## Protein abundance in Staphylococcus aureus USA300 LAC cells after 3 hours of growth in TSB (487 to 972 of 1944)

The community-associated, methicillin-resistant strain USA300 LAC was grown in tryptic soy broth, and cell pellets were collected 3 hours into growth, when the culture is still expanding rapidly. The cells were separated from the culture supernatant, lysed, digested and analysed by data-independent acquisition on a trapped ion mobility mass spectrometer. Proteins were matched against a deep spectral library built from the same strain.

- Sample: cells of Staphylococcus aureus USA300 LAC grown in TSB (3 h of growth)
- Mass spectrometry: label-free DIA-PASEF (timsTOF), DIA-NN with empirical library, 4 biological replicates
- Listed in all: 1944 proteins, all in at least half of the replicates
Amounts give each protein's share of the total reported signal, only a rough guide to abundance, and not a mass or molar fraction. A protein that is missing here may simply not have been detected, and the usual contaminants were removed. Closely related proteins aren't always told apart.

ATP-dependent Clp protease ATP-binding subunit ClpL (clpL): 0.048%; Haloacid dehalogenase-like hydrolase (SAUSA300_2102): 0.048%; Bifunctional protein GlmU (glmU): 0.048%; UTP--glucose-1-phosphate uridylyltransferase (gtaB): 0.048%; FMN-dependent NADH:quinone oxidoreductase (azoR): 0.048%; Putative membrane protein (SAUSA300_0913): 0.048%; Delta-aminolevulinic acid dehydratase (hemB): 0.048%; D-lactate dehydrogenase (ddh): 0.047%; YtxH domain-containing protein (SAUSA300_1863): 0.047%; Putative lipoprotein (SAUSA300_2403): 0.047%; UDP-N-acetylmuramate--L-alanine ligase (murC): 0.047%; Oxidoreductase, aldo/keto reductase family (SAUSA300_1450): 0.047%; Ribulose-5-phosphate reductase (tarJ): 0.047%; Uncharacterized protein (SAUSA300_1118): 0.047%; Putative lipoprotein (SAUSA300_0769): 0.047%; Sucrose-6-phosphate hydrolase (scrB): 0.047%; Signal recognition particle protein (ffh): 0.047%; Probable endonuclease 4 (nfo): 0.047%; Small ribosomal subunit protein uS15 (rpsO): 0.046%; Deoxyribose-phosphate aldolase (deoC): 0.046%; Amidohydrolase family protein (SAUSA300_2517): 0.046%; ATP-dependent protease subunit HslV (hslV): 0.046%; ABC transporter, ATP-binding protein (SAUSA300_0352): 0.046%; Glycosyl transferase, group 1 family protein (SAUSA300_0939): 0.046%; Acetyltransferase, GNAT family (SAUSA300_2505): 0.046%.
Ribonuclease HII (rnhB): 0.045%; Ribosomal RNA small subunit methyltransferase H (rsmH): 0.045%; DNA methylase adenine-specific domain-containing protein (SAUSA300_1658): 0.045%; Multidrug resistance protein A, drug resistance transporter (SAUSA300_2299): 0.044%; CamS sex pheromone cAM373 (SAUSA300_1884): 0.044%; Putative ABC transporter, ATP-binding protein (SAUSA300_1852): 0.044%; tRNA N6-adenosine threonylcarbamoyltransferase (tsaD): 0.044%; Aspartate-semialdehyde dehydrogenase (asd): 0.044%; Peptidase M16 C-terminal domain-containing protein (SAUSA300_1171): 0.044%; Lipid II isoglutaminyl synthase (glutamine-hydrolyzing) subunit MurT (murT): 0.044%; 2-oxoglutarate/malate translocator (SAUSA300_2627): 0.043%; YozC (SAUSA300_1303): 0.043%; Cystathionine gamma-synthase (metB): 0.043%; DNA topoisomerase 4 subunit B (parE): 0.043%; UDP-N-acetylmuramoyl-L-alanyl-D-glutamate--L-lysine ligase (murE): 0.043%; Putative membrane protein (SAUSA300_2398): 0.043%; Esterase-like protein (SAUSA300_2296): 0.042%; N-acetylglucosaminyldiphosphoundecaprenol N-acetyl-beta-D-mannosaminyltransferase (tagA): 0.042%; Hydrolase, haloacid dehalogenase-like family (SAUSA300_1229): 0.042%; Oxidoreductase, aldo/keto reductase family (SAUSA300_1728): 0.042%; Peptide chain release factor 1 (prfA): 0.042%; Putative phosphoesterase SAUSA300_0916 (SAUSA300_0916): 0.042%; Acetyltransferase family protein (SAUSA300_2460): 0.042%; Diacylglycerol kinase (dagK): 0.042%; Guanylate kinase (gmk): 0.042%.
HPr kinase/phosphorylase (hprK): 0.041%; Threonylcarbamoyladenosine tRNA methylthiotransferase MtaB (SAUSA300_1536): 0.041%; Peptidase, M16 family (SAUSA300_1172): 0.041%; Bacilliredoxin SAUSA300_1321 (SAUSA300_1321): 0.041%; Serine/threonine-protein kinase PrkC (pknB): 0.041%; Putative lysophospholipase (SAUSA300_1710): 0.041%; UPF0316 protein SAUSA300_1892 (SAUSA300_1892): 0.041%; Isochorismatase-like domain-containing protein (SAUSA300_1899): 0.04%; Pyridoxamine 5'-phosphate oxidase N-terminal domain-containing protein (SAUSA300_2327): 0.04%; Coproporphyrin III ferrochelatase (hemH): 0.04%; Glycerate kinase family protein (SAUSA300_0726): 0.04%; Nicotinate phosphoribosyltransferase (SAUSA300_1894): 0.04%; Transcriptional regulator MraZ (mraZ): 0.04%; Probable copper-transporting P-type ATPase B (copB): 0.04%; Putative arsenate reductase (SAUSA300_0790): 0.04%; Cmp-binding-factor 1 (cbf1): 0.04%; DNA helicase RecQ (recQ): 0.04%; Glycerol-3-phosphate cytidylyltransferase (SAUSA300_0628): 0.04%; TIGR00282 family metallophosphoesterase (SAUSA300_1181): 0.04%; Uncharacterized protein (SAUSA300_1160): 0.04%; Peptidase M20 domain-containing protein 2 (SAUSA300_2087): 0.04%; Probable CtpA-like serine protease (ctpA): 0.04%; tRNA-2-methylthio-N(6)-dimethylallyladenosine synthase (miaB): 0.04%; Zinc metalloprotease (SAUSA300_1155): 0.04%; ComE operon protein 2 (SAUSA300_1548): 0.04%.
Orotidine 5'-phosphate decarboxylase (pyrF): 0.04%; Histidine protein kinase SaeS (saeS): 0.039%; Schlafen AlbA-2 domain-containing protein (SAUSA300_0042): 0.039%; Ribosome biogenesis GTPase A (SAUSA300_1136): 0.039%; Coenzyme A biosynthesis bifunctional protein CoaBC (coaBC): 0.039%; Hydrolase, haloacid dehalogenase-like family (SAUSA300_2267): 0.039%; Putative lipoprotein (SAUSA300_1492): 0.039%; nitric oxide dioxygenase (SAUSA300_0234): 0.039%; Peptidase, M20/M25/M40 family (SAUSA300_1460): 0.039%; Formimidoylglutamase (hutG): 0.039%; Fumarate hydratase class II (fumC): 0.039%; Type VII secretion system accessory factor EsaA (esaA): 0.039%; Iron-regulated surface determinant protein A (isdA): 0.039%; Bacilliredoxin SAUSA300_1463 (SAUSA300_1463): 0.039%; Probable dual-specificity RNA methyltransferase RlmN (rlmN): 0.039%; DNA polymerase I (polA): 0.039%; Amino acid permease (SAUSA300_0566): 0.038%; Peptidase T (pepT): 0.038%; Alcohol dehydrogenase, zinc-containing (SAUSA300_2147): 0.038%; Oligopeptide ABC transporter, substrate-binding protein (oppA): 0.038%; Glutamyl-aminopeptidase (SAUSA300_2400): 0.038%; Mannosyl-glycoprotein endo-beta-N-acetylglucosamidase-like domain-containing protein (SAUSA300_1720): 0.038%; DUF1806 family protein (SAUSA300_0553): 0.038%; Chorismate synthase (aroC): 0.038%; Ribonuclease R (rnr): 0.038%.
Chromosome partition protein Smc (smc): 0.038%; Threonine synthase (thrC): 0.038%; Serine protease HtrA-like (SAUSA300_0923): 0.038%; Isoprenyl transferase (uppS): 0.038%; Cell division protein DivIB (divIB): 0.037%; ATP-dependent DNA helicase (pcrA): 0.037%; Cysteine--tRNA ligase (cysS): 0.037%; Aminomethyltransferase (gcvT): 0.037%; Pyrroline-5-carboxylate reductase (proC): 0.037%; Putative glutamyl aminopeptidase (SAUSA300_1261): 0.037%; Teichoic acids export ATP-binding protein TagH (tagH): 0.037%; Large ribosomal subunit protein bL31B (rpmE2): 0.037%; Uracil permease (pyrP): 0.037%; Putative lipoprotein (SAUSA300_2354): 0.037%; RQC P-site tRNA stabilizing factor (rqcP): 0.037%; D-isomer specific 2-hydroxyacid dehydrogenase (SAUSA300_0834): 0.036%; Pyrimidine nucleoside transport protein (nupC): 0.036%; Probable uridylyltransferase SAUSA300_2130 (SAUSA300_2130): 0.036%; RNA methyltransferase, TrmH family (SAUSA300_1036): 0.036%; Hydrolase, TatD family (SAUSA300_0468): 0.036%; 3-phosphoshikimate 1-carboxyvinyltransferase (aroA): 0.036%; Global transcriptional regulator Spx (spxA): 0.036%; Transcriptional regulator (SAUSA300_0958): 0.036%; Inositol monophosphatase family protein (SAUSA300_1007): 0.036%; Class I SAM-dependent rRNA methyltransferase (SAUSA300_0981): 0.036%.
Alpha-keto-acid decarboxylase (ipdC): 0.035%; PIN domain protein (SAUSA300_0512): 0.035%; tRNA uridine 5-carboxymethylaminomethyl modification enzyme MnmG (mnmG): 0.035%; Glycerol kinase (glpK): 0.035%; Type I restriction enzyme endonuclease subunit (hsdR): 0.035%; RNA polymerase sigma factor (rpoF): 0.035%; N-acetylmuramoyl-L-alanine amidase sle1 (sle1): 0.035%; L-lactate permease (lctP): 0.035%; Coproporphyrinogen III oxidase (hemG): 0.035%; site-specific DNA-methyltransferase (adenine-specific) (hsdM): 0.035%; Aldehyde-alcohol dehydrogenase (adhE): 0.034%; N-acetylglucosamine-6-phosphate deacetylase (nagA): 0.034%; Amino acid/peptide transporter (Peptide:H+ symporter) (SAUSA300_0712): 0.034%; Diadenylate cyclase (dacA): 0.034%; Uncharacterized protein (SAUSA300_0003): 0.034%; SIS domain protein (SAUSA300_0556): 0.034%; Acetyltransferase, GNAT family (SAUSA300_0591): 0.034%; Probable cell wall amidase LytH (lytH): 0.034%; Uncharacterized leukocidin-like protein 2 (SAUSA300_1975): 0.034%; NAD dependent epimerase/dehydratase family protein (SAUSA300_2387): 0.034%; DNA topoisomerase 1 (topA): 0.034%; Peptidyl-tRNA hydrolase (pth): 0.033%; Uncharacterized protein (SAUSA300_2297): 0.033%; UPF0173 metal-dependent hydrolase SAUSA300_1653 (SAUSA300_1653): 0.033%; Thymidylate kinase (tmk): 0.033%.
Phi77 ORF011-like protein, phage transcriptional repressor (SAUSA300_1969): 0.033%; Isopentenyl-diphosphate delta-isomerase (fni): 0.033%; Spermidine/putrescine import ATP-binding protein PotA (potA): 0.033%; Uncharacterized lipoprotein SAUSA300_2315 (SAUSA300_2315): 0.033%; ATP synthase subunit a (atpB): 0.033%; FtsK/SpoIIIE family protein (SAUSA300_1687): 0.033%; Dihydrofolate synthase/folylpolyglutamate synthase (folC): 0.033%; Methionine aminopeptidase (map): 0.033%; Putative exonuclease (SAUSA300_1970): 0.033%; Penicillin-binding protein 1 (pbpA): 0.033%; 1,4-dihydroxy-2-naphthoate octaprenyltransferase (menA): 0.033%; Pseudouridine synthase (rluB): 0.033%; Transcriptional regulator, Fur family (SAUSA300_1448): 0.033%; Mechanosensitive ion channel family protein (SAUSA300_0362): 0.033%; PhoH-like protein (phoH): 0.032%; Uncharacterized leukocidin-like protein 1 (SAUSA300_1974): 0.032%; Peptide methionine sulfoxide reductase MsrB (msrB): 0.032%; Glutamyl-aminopeptidase (SAUSA300_1691): 0.032%; Cyclic-di-AMP phosphodiesterase (SAUSA300_0014): 0.032%; Putative thioredoxin (SAUSA300_1690): 0.032%; nitrate reductase (quinone) (SAUSA300_2343): 0.032%; Uncharacterized protein (SAUSA300_pUSA010004): 0.032%; Serine aminopeptidase S33 domain-containing protein (SAUSA300_0430): 0.032%; Porphobilinogen deaminase (hemC): 0.032%; Aldehyde dehydrogenase (aldA2): 0.032%.
Transcriptional regulator, GntR family (SAUSA300_1170): 0.032%; phosphomevalonate kinase (SAUSA300_0574): 0.032%; lipoate--protein ligase (SAUSA300_0930): 0.031%; Chaperone protein ClpB (clpB): 0.031%; Recombination protein RecR (recR): 0.031%; Serine hydrolase family protein (SAUSA300_1780): 0.031%; Probable cysteine desulfurase (sufS): 0.031%; Uncharacterized protein (SAUSA300_1440): 0.031%; Alanine racemase (alr): 0.031%; Probable ergothioneine transporter EgtUBC (egtUBC): 0.03%; Phosphosugar-binding transcriptional regulator, RpiR family (SAUSA300_2264): 0.03%; Putative lipoprotein (SAUSA300_0992): 0.03%; S-formylglutathione hydrolase (estA): 0.03%; DNA ligase (ligA): 0.03%; Epimerase family protein SAUSA300_0753 (SAUSA300_0753): 0.03%; Molybdopterin molybdenumtransferase (moeA): 0.03%; Arginine repressor (argR): 0.03%; Glyoxalase family protein (SAUSA300_1458): 0.03%; Endonuclease MutS2 (mutS2): 0.03%; DNA repair protein RecN (recN): 0.03%; Pyrimidine-nucleoside phosphorylase (pdp): 0.029%; Dihydrolipoyllysine-residue succinyltransferase component of 2-oxoglutarate dehydrogenase complex (odhB): 0.029%; Glycolytic operon regulator (SAUSA300_0755): 0.029%; 6,7-dimethyl-8-ribityllumazine synthase (ribH): 0.029%; 5'-methylthioadenosine/S-adenosylhomocysteine nucleosidase (mtnN): 0.029%.
Uncharacterized protein (SAUSA300_2295): 0.029%; S-adenosylmethionine:tRNA ribosyltransferase-isomerase (queA): 0.029%; 16S rRNA (cytosine(967)-C(5))-methyltransferase (sun): 0.029%; Secretory antigen SsaA (ssaA): 0.029%; Riboflavin biosynthesis protein (ribF): 0.029%; L-lactate permease (SAUSA300_2313): 0.029%; Probable DNA-directed RNA polymerase subunit delta (rpoE): 0.028%; Type VII secretion system protein EssB (essB): 0.028%; Ribosomal RNA large subunit methyltransferase H (rlmH): 0.028%; Putative membrane protein (SAUSA300_2287): 0.028%; NADH-dependent flavin oxidoreductase (SAUSA300_0859): 0.028%; Glycerol-3-phosphate dehydrogenase [NAD(P)+] (gpsA): 0.028%; Uncharacterized protein SAUSA300_1248 (SAUSA300_1248): 0.028%; Core domain-containing protein (SAUSA300_0843): 0.028%; 16S rRNA (Guanine(966)-N(2))-methyltransferase RsmD (SAUSA300_1023): 0.028%; 2,3,4,5-tetrahydropyridine-2,6-dicarboxylate N-acetyltransferase (dapH): 0.028%; Ornithine aminotransferase (rocD): 0.028%; 5'-3' exonuclease (SAUSA300_1332): 0.028%; Membrane protein insertase YidC (yidC): 0.028%; Uncharacterized peptidase SAUSA300_1654 (SAUSA300_1654): 0.028%; Serine-aspartate repeat-containing protein D (sdrD): 0.028%; Phage capsid protein (SAUSA300_0812): 0.028%; Ketol-acid reductoisomerase (NADP(+)) (ilvC): 0.028%; Pyridoxal phosphate homeostasis protein (SAUSA300_1082): 0.028%; Uncharacterized protein (SAUSA300_0373): 0.028%.
Putative iron compound ABC transporter, iron compound-binding protein (SAUSA300_0598): 0.028%; Rqc2 homolog RqcH (rqcH): 0.028%; DNA topoisomerase 4 subunit A (parC): 0.028%; DUF3139 domain-containing protein (SAUSA300_2330): 0.028%; Aspartyl/glutamyl-tRNA(Asn/Gln) amidotransferase subunit C (gatC): 0.028%; Transcriptional regulatory protein LytR (lytR): 0.028%; Probable glycine dehydrogenase (decarboxylating) subunit 1 (gcvPA): 0.028%; Type VII secretion system protein EssC (SAUSA300_0283): 0.028%; Lysostaphin resistance protein A (lyrA): 0.027%; Glutamate racemase (murI): 0.027%; UPF0457 protein SAUSA300_2132 (SAUSA300_2132): 0.027%; Carboxyltransferase domain-containing protein (SAUSA300_0701): 0.027%; Replicative DNA helicase (dnaB): 0.027%; Kinase (SAUSA300_0856): 0.027%; Uncharacterized protein (SAUSA300_0632): 0.027%; Putative tRNA (cytidine(34)-2'-O)-methyltransferase (SAUSA300_1805): 0.027%; Exodeoxyribonuclease 7 small subunit (xseB): 0.027%; dITP/XTP pyrophosphatase (SAUSA300_1050): 0.026%; Immunodominant staphylococcal antigen B (isaB): 0.026%; DNA repair protein RadA (radA): 0.026%; Putative zinc-binding dehydrogenase (SAUSA300_2317): 0.026%; UPF0473 protein SAUSA300_1572 (SAUSA300_1572): 0.026%; Putative Na+/H+ antiporter (SAUSA300_2384): 0.026%; Glycosyl transferase, group 1 family protein (SAUSA300_0550): 0.026%; bis(5'-nucleosyl)-tetraphosphatase (symmetrical) (SAUSA300_1552): 0.026%.
Uncharacterized protein (SAUSA300_1057): 0.026%; Transcriptional regulator, Cro/CI family (SAUSA300_0803): 0.026%; Accessory gene regulator protein C (agrC): 0.026%; Ribosomal RNA small subunit methyltransferase A (rsmA): 0.026%; DUF805 domain-containing protein (SAUSA300_2289): 0.026%; Putative phage infection protein (SAUSA300_2578): 0.026%; Clumping factor B (clfB): 0.025%; Ribose-5-phosphate isomerase A (rpiA): 0.025%; ABC transporter, substrate-binding protein (SAUSA300_0231): 0.025%; DUF393 domain-containing protein (SAUSA300_2093): 0.025%; Gcp-like domain-containing protein (SAUSA300_2004): 0.025%; Alanine dehydrogenase 1 (ald1): 0.025%; TelA-like protein SAUSA300_1299 (SAUSA300_1299): 0.025%; ABC transporter, ATP-binding protein (SAUSA300_2288): 0.025%; Putative glycosyltransferase TagX (tagX): 0.025%; Cof-type HAD-IIB family hydrolase (SAUSA300_0874): 0.025%; Lipoteichoic acid synthase (ltaS): 0.025%; Ribosomal RNA small subunit methyltransferase G (rsmG): 0.025%; Uncharacterized protein (SAUSA300_1908): 0.025%; Serine acetyltransferase (cysE): 0.025%; Sortase (srtA): 0.025%; GTP pyrophosphokinase (SAUSA300_1590): 0.025%; D-3-phosphoglycerate dehydrogenase (serA): 0.025%; Carboxylesterase (est): 0.025%; D-alanyl carrier protein (dltC): 0.025%.
5'-nucleotidase family protein (SAUSA300_0025): 0.025%; Isochorismatase family protein (SAUSA300_2580): 0.025%; Uncharacterized protein (SAUSA300_1175): 0.024%; Heptaprenyl pyrophosphate synthase subunit A (SAUSA300_1361): 0.024%; Putative competence-damage inducible protein (cinA): 0.024%; Putative amino acid permease (SAUSA300_2265): 0.024%; UvrABC system protein A (uvrA): 0.024%; Pyridine nucleotide-disulfide oxidoreductase (SAUSA300_1369): 0.024%; Polyprenyl synthetase (SAUSA300_1359): 0.024%; Phosphopantetheine adenylyltransferase (coaD): 0.024%; Peptidase C39-like domain-containing protein (SAUSA300_2381): 0.024%; Transport permease protein (tagG): 0.024%; CBS domain pair protein (SAUSA300_1524): 0.024%; Peroxide-responsive repressor PerR (perR): 0.024%; Phosphoglucomutase (pgcA): 0.024%; Pantothenate synthetase (panC): 0.024%; Oligopeptide ABC transporter, ATP-binding protein (oppD): 0.024%; DNA-directed RNA polymerase subunit epsilon (rpoY): 0.024%; Aldo/keto reductase family protein (SAUSA300_0589): 0.024%; Putative pre-16S rRNA nuclease (SAUSA300_1573): 0.024%; Regulatory protein MsrR (msrR): 0.023%; Dihydropteroate synthase (folP): 0.023%; mevalonate kinase (mvk): 0.023%; Homoserine dehydrogenase (SAUSA300_1226): 0.023%; Abi family protein (SAUSA300_0814): 0.023%.
Teichoic acid D-alanine hydrolase (fmt): 0.023%; PhiSLT ORF204-like protein (SAUSA300_1437): 0.023%; cysteine desulfurase (SAUSA300_1579): 0.023%; diphosphomevalonate decarboxylase (mvaD): 0.023%; SUF system FeS assembly protein, NifU family (SAUSA300_0821): 0.023%; Probable GTP-binding protein EngB (engB): 0.023%; Alanine dehydrogenase 2 (ald2): 0.023%; Adenine phosphoribosyltransferase (apt): 0.023%; Thiamine-binding protein domain-containing protein (SAUSA300_1506): 0.023%; Acyl-CoA dehydrogenase (SAUSA300_2236): 0.023%; Putative lipoprotein (SAUSA300_0377): 0.023%; Pyruvate ferredoxin oxidoreductase, beta subunit (SAUSA300_1183): 0.023%; Cardiolipin synthase (cls): 0.023%; Cytosolic protein (SAUSA300_0593): 0.023%; L-threonylcarbamoyladenylate synthase (SAUSA300_0880): 0.023%; tRNA pseudouridine synthase B (truB): 0.023%; ABC transporter, ATP-binding protein EcsA (SAUSA300_1786): 0.023%; Putative chromosome partioning protein, ParB family (SAUSA300_2643): 0.023%; Uncharacterized protein (SAUSA300_2269): 0.023%; Putative membrane protein (SAUSA300_1809): 0.023%; Arsenate reductase (arsC): 0.023%; Iron transporter (SAUSA300_1532): 0.023%; NYN domain-containing protein (SAUSA300_0518): 0.023%; YggT family protein (SAUSA300_1084): 0.022%; Diaminopimelate decarboxylase (lysA): 0.022%.
D-serine/D-alanine/glycine transporter (SAUSA300_1642): 0.022%; Pyruvate ferredoxin oxidoreductase, alpha subunit (SAUSA300_1182): 0.022%; Putative lipoprotein (SAUSA300_0175): 0.022%; Nitrite reductase [NAD(P)H], large subunit (nirB): 0.022%; DUF1398 domain-containing protein (SAUSA300_0349): 0.022%; Nitroreductase family protein (SAUSA300_1986): 0.022%; Putative membrane protein (SAUSA300_2040): 0.022%; Cytosolic protein (SAUSA300_0420): 0.022%; Penicillin-binding protein 3 (pbp3): 0.021%; Methyltransferase small domain (SAUSA300_0526): 0.021%; Oligopeptide permease, peptide-binding protein (opp-1A): 0.021%; 3-hydroxy-3-methylglutaryl coenzyme A reductase (SAUSA300_2483): 0.021%; Peptidase, U32 family (SAUSA300_1570): 0.021%; Tetrapyrrole methylase family protein (SAUSA300_0483): 0.021%; Uncharacterized protein (SAUSA300_0266): 0.021%; Membrane-associated protein TcaA (tcaA): 0.021%; DUF402 domain-containing protein (SAUSA300_0657): 0.021%; Uncharacterized protein (SAUSA300_0938): 0.021%; Uncharacterized protein (SAUSA300_1650): 0.021%; UPF0297 protein SAUSA300_1574 (SAUSA300_1574): 0.021%; Small ribosomal subunit protein bS18 (rpsR): 0.021%; FMN-dependent NADPH-azoreductase (azo1): 0.021%; Cold shock protein CspA (SAUSA300_2639): 0.021%; HTH-type transcriptional regulator SarZ (sarZ): 0.021%; Uncharacterized protein (SAUSA300_2378): 0.021%.
Copper-exporting P-type ATPase (copA): 0.021%; Uncharacterized hydrolase SAUSA300_2163 (SAUSA300_2163): 0.02%; DNA translocase FtsK (ftsK): 0.02%; Bacillithiol system redox-active protein YtxJ (SAUSA300_0725): 0.02%; Arginase (rocF): 0.02%; Transcriptional regulator CtsR (ctsR): 0.02%; DUF177 domain-containing protein (SAUSA300_1026): 0.02%; Alkaline phosphatase synthesis transcriptional regulatory protein PhoP (phoP): 0.02%; Potassium uptake protein (trkA): 0.02%; Oligopeptide ABC transporter, ATP-binding protein (oppF): 0.02%; YdhG-like domain-containing protein (SAUSA300_2394): 0.02%; PTS system glucoside-specific EIICBA component (glcB): 0.02%; Sensor protein kinase WalK (phoR): 0.02%; Transcriptional regulator, DeoR family (SAUSA300_0683): 0.02%; Lipid II isoglutaminyl synthase (glutamine-hydrolyzing) subunit GatD (gatD): 0.02%; Peptide methionine sulfoxide reductase MsrA (msrA): 0.02%; Alpha/beta hydrolase (SAUSA300_2148): 0.02%; Uroporphyrinogen decarboxylase (hemE): 0.02%; Quaternary amine transport ATP-binding protein (opuCa): 0.02%; ABC transporter permease protein (SAUSA300_0797): 0.02%; 2-oxoisovalerate dehydrogenase subunit alpha (SAUSA300_1466): 0.02%; Ribosome maturation factor RimM (rimM): 0.02%; Ferrichrome transport ATP-binding protein fhuA (fhuA): 0.02%; Biofilm operon icaADBC HTH-type negative transcriptional regulator IcaR (tetR): 0.02%; Aminotransferase (SAUSA300_0952): 0.02%.
Na(+)/H(+) antiporter subunit A1 (mnhA1): 0.02%; Acetyltransferase, GNAT family (SAUSA300_0785): 0.019%; HAD-superfamily hydrolase, subfamily IA, variant 1 (SAUSA300_0557): 0.019%; Uncharacterized oxidoreductase SAUSA300_2422 (SAUSA300_2422): 0.019%; Manganese transport regulator (SAUSA300_0621): 0.019%; Serine-rich adhesin for platelets (sraP): 0.019%; Ferric uptake regulation protein (fur): 0.019%; Probable transglycosylase IsaA (isaA): 0.019%; Putative hemolysin (SAUSA300_0687): 0.019%; Acetyltransferase, GNAT family (SAUSA300_2083): 0.019%; UDP-N-acetylglucosamine 2-epimerase (non-hydrolyzing) (SAUSA300_2065): 0.019%; Uncharacterized protein (SAUSA300_0422): 0.019%; Transcriptional regulatory protein SrrA (srrA): 0.019%; Nitroreductase family protein (SAUSA300_0788): 0.019%; UvrABC system protein B (uvrB): 0.019%; D-aminoacyl-tRNA deacylase (dtd): 0.019%; Zn-binding lipoprotein adcA-like protein (SAUSA300_2351): 0.019%; Uncharacterized membrane protein SAUSA300_0730 (SAUSA300_0730): 0.019%; DUF4176 domain-containing protein (SAUSA300_2522): 0.019%; Hydrolase, alpha/beta hydrolase fold family (SAUSA300_0604): 0.019%; NAD kinase (nadK): 0.019%; Dynamin N-terminal domain-containing protein (SAUSA300_1333): 0.019%; YokE-like PH domain-containing protein (SAUSA300_2246): 0.019%; NADPH-dependent 7-cyano-7-deazaguanine reductase (queF): 0.019%; Thioesterase domain-containing protein (SAUSA300_1247): 0.019%.
Putative teichoic acid biosynthesis protein F (SAUSA300_0248): 0.019%; Monofunctional glycosyltransferase (mgt): 0.018%; Cardiolipin synthase (SAUSA300_1216): 0.018%; Glycerol uptake operon antiterminator regulatory protein (glpP): 0.018%; DNA polymerase III PolC-type (polC): 0.018%; Transcriptional regulator, LysR family domain protein (SAUSA300_0093): 0.018%; Putative 5'(3')-deoxyribonucleotidase (SAUSA300_0709): 0.018%; assimilatory sulfite reductase (NADPH) (SAUSA300_2554): 0.018%; Uncharacterized protein (SAUSA300_1011): 0.018%; tRNA modification GTPase MnmE (mnmE): 0.018%; Methionine import ATP-binding protein MetN 1 (metN1): 0.018%; 8-oxo-dGTP diphosphatase (SAUSA300_2432): 0.018%; Urease accessory protein UreG (ureG): 0.018%; Ribosomal silencing factor RsfS (rsfS): 0.018%; TIGR01741 family protein (SAUSA300_0289): 0.018%; Na/Pi cotransporter family protein (SAUSA300_0107): 0.018%; Polysaccharide biosynthesis protein (SAUSA300_1700): 0.018%; 2-succinylbenzoate--CoA ligase (menE): 0.017%; Putative membrane protein insertion efficiency factor (SAUSA300_1736): 0.017%; HD domain-containing protein (SAUSA300_0740): 0.017%; Uncharacterized protein (SAUSA300_1230): 0.017%; Farnesyl diphosphate synthase (SAUSA300_1470): 0.017%; Transcription-repair-coupling factor (mfd): 0.017%; DUF2127 domain-containing protein (SAUSA300_0761): 0.017%; Putative lipoprotein (SAUSA300_1106): 0.017%.
Thiamine-binding protein domain-containing protein (SAUSA300_1184): 0.017%; Deoxynucleoside kinase family protein (SAUSA300_0541): 0.017%; Phosphatidylglycerol--prolipoprotein diacylglyceryl transferase (lgt): 0.017%; 6-carboxy-5,6,7,8-tetrahydropterin synthase (SAUSA300_0696): 0.017%; Protein-arginine kinase (mcsB): 0.017%; NAD(P)/FAD-dependent oxidoreductase (SAUSA300_1701): 0.017%; Peptidase, U32 family (SAUSA300_1569): 0.017%; Staphopain A (SAUSA300_1890): 0.017%; Uncharacterized protein (SAUSA300_1354): 0.017%; Activator of Hsp90 ATPase homologue 1/2-like C-terminal domain-containing protein (SAUSA300_2350): 0.017%; Putative hemin transport system permease protein HrtB (SAUSA300_0308): 0.017%; Uncharacterized protein (SAUSA300_0128): 0.017%; Ribitol-5-phosphate cytidylyltransferase (tarI): 0.017%; 5-methyltetrahydropteroyltriglutamate--homocysteine methyltransferase (metE): 0.017%; DNA mismatch repair protein MutS (mutS): 0.017%; Phosphotransferase system, N-acetylglucosamine-specific IIBC component (nagE): 0.017%; NADPH-dependent oxidoreductase (nfrA): 0.017%; Uncharacterized protein (SAUSA300_1336): 0.016%; ABC transporter, ATP-binding protein (SAUSA300_2399): 0.016%; Fructosamine kinase family protein (SAUSA300_2525): 0.016%; Glyoxalase family protein (SAUSA300_2512): 0.016%; Na+-translocating membrane potential-generating system MpsC domain-containing protein (SAUSA300_0178): 0.016%; S1 motif domain-containing protein (SAUSA300_0858): 0.016%; Putative lipoprotein (SAUSA300_1478): 0.016%; phosphoenolpyruvate--glycerone phosphotransferase (SAUSA300_0637): 0.016%.
Response regulator protein GraR (graR): 0.016%; Urease accessory protein UreE (ureE): 0.016%; Type II pantothenate kinase (coaW): 0.016%; Sensor protein kinase WalK (walK): 0.016%; Isoprenylcysteine carboxyl methyltransferase family protein (SAUSA300_0215): 0.016%; YwpF protein (SAUSA300_2053): 0.016%; Glycerate kinase (SAUSA300_2377): 0.016%; Large ribosomal subunit protein bL32 (rpmF): 0.016%; Putative endoribonuclease L-PSP (SAUSA300_0474): 0.016%; Primosomal protein DnaI (dnaI): 0.016%; DNA-3-methyladenine glycosidase (tag): 0.016%; Uncharacterized protein (SAUSA300_1272): 0.016%; Sensor protein SrrB (srrB): 0.016%; Uncharacterized protein (SAUSA300_1581): 0.016%; SsrA-binding protein (smpB): 0.016%; tRNA (Adenine-N(1))-methyltransferase (SAUSA300_1520): 0.016%; FMN-dependent NADPH-azoreductase (SAUSA300_0590): 0.016%; Cyclic pyranopterin monophosphate synthase (moaC): 0.016%; Aminotransferase, class V (SAUSA300_1669): 0.015%; Type VII secretion system protein EssD (essD): 0.015%; Putative cysteine ligase BshC (bshC): 0.015%; Low molecular weight protein-tyrosine-phosphatase PtpA (ptpA): 0.015%; Glycerol uptake facilitator (glpF): 0.015%; Metallo-beta-lactamase domain-containing protein (SAUSA300_1505): 0.015%; Endoribonuclease MazF (SAUSA300_1971): 0.015%.
Replication-associated recombination protein A (SAUSA300_1584): 0.015%; Probable tRNA sulfurtransferase (thiI): 0.015%; Transporter, monovalent cation:proton antiporter-2 (CPA2) family protein (SAUSA300_0911): 0.015%; Oxidoreductase, short chain dehydrogenase/reductase family (SAUSA300_2516): 0.015%; Amidohydrolase (SAUSA300_0534): 0.015%; Phosphatidylglycerol lysyltransferase (fmtC): 0.015%; Accessory gene regulator protein B (agrB): 0.015%; Cytosolic protein (SAUSA300_0831): 0.015%; Uncharacterized protein (SAUSA300_0602): 0.015%; Putative helicase (SAUSA300_2431): 0.015%; Mini-ribonuclease 3 (mrnC): 0.015%.